CFAP54, Cilia- and flagella-associated protein 54, Homo sapiens

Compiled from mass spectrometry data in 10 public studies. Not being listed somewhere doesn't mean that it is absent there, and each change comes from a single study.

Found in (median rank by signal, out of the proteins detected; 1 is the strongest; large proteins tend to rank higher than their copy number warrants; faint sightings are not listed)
• sperm [#2600 of 5000 (4 studies, 1200 to 3200)]
• Flp-In T-REx 293 cells [#3400 of 8300 (1 study)]
• NCI-H292 cells [#3500 of 6000 (1 study)]
• HPAC cells [#3900 of 6100 (1 study)]
• PANC-1 cells [#3900 of 5900 (1 study)]
• OVCAR-8 cells [#4600 of 6600 (1 study)]
• SEM cells [#5200 of 8100 (1 study)]

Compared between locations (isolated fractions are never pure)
• blood vessels vs alveoli — laser-microdissected formalin-fixed paraffin-embedded lung sections from people with idiopathic pulmonary fibrosis — 15-fold higher (n=3)